# Pseudomonas aeruginosa UPF0301 protein AlgH (algH)

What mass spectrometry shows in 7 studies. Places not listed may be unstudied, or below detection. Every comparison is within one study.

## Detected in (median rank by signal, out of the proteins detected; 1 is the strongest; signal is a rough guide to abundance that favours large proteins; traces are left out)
cultured cells; #1700 of 3800 (5 studies, 1200 to 2600)
cultured cells (Pseudomonas aeruginosa with Pseudomonas phage phiKZ); #1800 of 3300 (1 study)

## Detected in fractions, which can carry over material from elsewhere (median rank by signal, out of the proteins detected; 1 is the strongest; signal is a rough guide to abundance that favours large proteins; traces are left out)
cultured cells, soluble fraction; #600 of 2200 (1 study)

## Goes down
Pseudomonas aeruginosa cultured in LB medium to early stationary phase | oxaborole-resistant mutant 5 vs wild type | 3-fold (n=4)
Pseudomonas aeruginosa cultured in LB medium to early stationary phase | oxaborole-resistant mutant 11 vs wild type | 5.8-fold (n=4)

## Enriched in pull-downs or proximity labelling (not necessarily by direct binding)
pull-downs from Pseudomonas aeruginosa PAO1 lysate with immobilized DXPS-ABP 1 adducts | DXPS-ABP 1 adduct pull-down vs biotin control | 6.1-fold (n=3, technical repeats)